# Rmet_1644 (Metallo-beta-lactamase-like protein), Cupriavidus metallidurans

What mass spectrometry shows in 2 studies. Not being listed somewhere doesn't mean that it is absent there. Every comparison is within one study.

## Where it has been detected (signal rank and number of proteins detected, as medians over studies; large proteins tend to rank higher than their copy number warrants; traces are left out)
cultured cells  rank 870 of 1900 (2 studies, 680 to 1100)

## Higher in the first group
Cupriavidus metallidurans CH34 cells in mineral water | copper (5 days) vs untreated | 3.2× (n=3)
Cupriavidus metallidurans CH34 cells in mineral water | copper ions (2 days) vs untreated | 11× (n=3)
Cupriavidus metallidurans CH34 cells in mineral water | copper ions (3 days) vs untreated | 11× (n=3)
Cupriavidus metallidurans CH34 cells in mineral water | copper ions (4 days) vs untreated | quantified only in Cu 4 d (n=3)